# rplS, 50S ribosomal protein L19, Rhizobium favelukesii [W6REB6]

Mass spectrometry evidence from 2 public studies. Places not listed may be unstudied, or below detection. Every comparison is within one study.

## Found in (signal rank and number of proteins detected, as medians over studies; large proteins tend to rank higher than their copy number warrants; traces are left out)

• cultured cells	rank 24 of 3300 (1 study)

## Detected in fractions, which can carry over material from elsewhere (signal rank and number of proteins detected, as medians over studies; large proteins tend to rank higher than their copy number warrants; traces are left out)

• cultured cells, membranes	rank 46 of 2800 (1 study)
• cultured cells, cytosol	rank 51 of 1800 (1 study)
• cultured cells, culture medium	rank 220 of 1000 (1 study)